**VAPB – VAMP associated protein B and C in Canis lupus**

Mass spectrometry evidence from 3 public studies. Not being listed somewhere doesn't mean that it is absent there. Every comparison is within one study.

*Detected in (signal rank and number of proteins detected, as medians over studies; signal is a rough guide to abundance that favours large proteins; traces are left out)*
SI-6 cells (Canis lupus familiaris with Influenza A virus): no. 460 of 1300 (1 study)
endothelial colony-forming cells: no. 1100 of 7200 (1 study)
MDCK cells (Canis lupus familiaris with Influenza A virus): no. 510 of 1300 (1 study)

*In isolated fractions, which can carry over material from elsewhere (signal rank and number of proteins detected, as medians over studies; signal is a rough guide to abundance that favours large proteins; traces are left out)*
cecum, mucus: no. 480 of 2700 (1 study)
distal colon, mucus: no. 580 of 3600 (1 study)
jejunum, mucus: no. 680 of 3500 (1 study)
proximal colon, mucus: no. 750 of 3200 (1 study)
duodenum, mucus: no. 820 of 3300 (1 study)